## Glutathione reductase (GR), Plasmodium falciparum [O15770]

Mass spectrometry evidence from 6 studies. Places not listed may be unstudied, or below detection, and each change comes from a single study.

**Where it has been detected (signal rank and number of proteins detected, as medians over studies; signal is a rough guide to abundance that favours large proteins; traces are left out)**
* cultured cells — no. 440 of 3800 (2 studies, 310 to 570)
* asexual blood stage (Plasmodium falciparum with Homo sapiens) — no. 550 of 5900 (1 study)
* ookinetes — no. 490 of 1400 (1 study)
* stage V gametocytes — no. 780 of 2300 (1 study)
* gametocytes — no. 1800 of 3300 (2 studies, 540 to 3000)